## Gnb2, Guanine nucleotide-binding protein G(I)/G(S)/G(T) subunit beta-2 in Mesocricetus auratus

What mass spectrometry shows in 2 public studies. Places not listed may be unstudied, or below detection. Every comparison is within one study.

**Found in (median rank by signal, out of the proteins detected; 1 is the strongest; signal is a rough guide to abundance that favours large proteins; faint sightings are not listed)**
inferior colliculus | no. 240 of 5000 (1 study)
BHK-21 cells | no. 3300 of 7000 (1 study)

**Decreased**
4 °C cold exposure vs 37 °C, in hamster BHK-21 fibroblast cells: 1.4× (n=4)